Targeted polar metabolites in skeletal muscle of adult zebrafish

Skeletal muscle was collected from adult zebrafish kept in autoclaved facility water as untreated controls in a study of gut microbiome depletion. Polar metabolites were extracted and measured by HILIC liquid chromatography–mass spectrometry in positive ion mode against a fixed panel of about thirty compounds.

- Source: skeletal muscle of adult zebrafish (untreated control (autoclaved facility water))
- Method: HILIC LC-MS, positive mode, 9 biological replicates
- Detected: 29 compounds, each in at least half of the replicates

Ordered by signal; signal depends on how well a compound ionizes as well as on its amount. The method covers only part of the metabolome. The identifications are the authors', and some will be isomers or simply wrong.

Creatine; Carnitine; Betaine; CAR 2:0; Deoxycarnitine; Adenosine; Phosphocreatine; Hypoxanthine; Guanine; Creatinine; Inosine; Phosphocholine; Adenine; Citrulline; N6,N6,N6-Trimethyllysine; Hexanoic acid; 1-Methylhistidine; 3-Methylhistidine; 4-Aminobenzoic acid; Guanosine; Cytidine; Trigonelline; 2-Aminoadipic acid; 4-Guanidinobutanoic acid; Urocanic acid; N-Acetylglucosamine; Ureidopropionic acid; Pyridoxal; Guanidinoacetic acid.

Carnitine ranks second, with deoxycarnitine and phosphocreatine also prominent, matching muscle's energy buffering by phosphocreatine and its use of fatty acids.